# Uncharacterized protein (M0W2C4), Hordeum vulgare

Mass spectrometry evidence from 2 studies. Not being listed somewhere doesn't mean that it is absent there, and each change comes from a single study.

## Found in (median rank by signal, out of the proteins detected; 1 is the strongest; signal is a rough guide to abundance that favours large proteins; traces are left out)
* root [rank 220 of 1900 (1 study)]
* shoot [rank 310 of 1800 (1 study)]
* root tip [rank 480 of 3900 (1 study)]

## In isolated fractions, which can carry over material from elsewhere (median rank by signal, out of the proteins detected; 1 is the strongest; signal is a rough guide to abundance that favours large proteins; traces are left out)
* root tip, chromosome-depleted fraction [rank 420 of 4200 (1 study)]
* root tip, chromosomes [rank 400 of 3400 (1 study)]